# Homo sapiens DBF4B Protein DBF4 homolog B

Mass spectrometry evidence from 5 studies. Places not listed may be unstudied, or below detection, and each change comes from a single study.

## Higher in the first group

human TOV-112D ovarian cancer cells treated with transfection reagent; tRNALeu(TAA) transfection vs no tRNA, both with 100 nM camptothecin: 2.1-fold (n=3)
human U251 glioblastoma cells under continuous temozolomide treatment; temozolomide for 6 days vs untreated: 1.9-fold (n=5)

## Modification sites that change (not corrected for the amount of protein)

S288 phosphorylation (Q8NFT6): human PANC-1 pancreatic carcinoma cells; vvDD-IL2 vaccinia virus infection vs mock: 1.3-fold lower (n=4)
S288 phosphorylation (Q8NFT6): human pancreatic ductal adenocarcinoma cells; copanlisib plus subasumstat (24 h) vs vehicle control (24 h): 1.8-fold lower (n=3)
S288 phosphorylation (Q8NFT6): human pluripotent stem cells differentiating into cerebral organoids; 8 days vs 0 min of differentiation: 1.6-fold lower (n=4)